SCAF11, RING-type domain-containing protein, Gallus gallus

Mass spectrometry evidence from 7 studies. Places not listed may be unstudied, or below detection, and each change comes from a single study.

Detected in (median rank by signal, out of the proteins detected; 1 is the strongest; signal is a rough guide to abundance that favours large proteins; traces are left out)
- bursa of Fabricius (Gallus gallus with Reticuloendotheliosis virus)	rank 2900 of 5600 (1 study)
- midbrain	rank 3200 of 5800 (1 study)
- chondrogenic micromass culture	rank 3800 of 5900 (1 study)
- DT40 cells	rank 4200 of 6100 (1 study)

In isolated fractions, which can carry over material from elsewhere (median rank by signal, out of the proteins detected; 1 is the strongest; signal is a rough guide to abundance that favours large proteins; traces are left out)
- cultured cells, chromosome scaffold	rank 90 of 300 (1 study)
- DT40 cells, chromatin	rank 1700 of 5700 (1 study)

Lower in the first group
- day 15 vs day 1 of chondrogenic culture [chondrogenic micromass cultures from chicken embryonic limb bud chondroprogenitor cells]: quantified only in Day 1 (n=3)
- day 6 vs day 1 of chondrogenic culture [chondrogenic micromass cultures from chicken embryonic limb bud chondroprogenitor cells]: 2.1-fold (n=3)

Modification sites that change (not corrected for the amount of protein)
- S510 phosphorylation (A0A1D5PYN0): 4 h incubation at 37.8 °C vs diapause [chicken embryos (blastoderm)]: 1.4-fold lower (n=3)
- S571 phosphorylation (A0A1D5PYN0): 4 h incubation at 37.8 °C vs diapause [chicken embryos (blastoderm)]: 1.4-fold lower (n=3)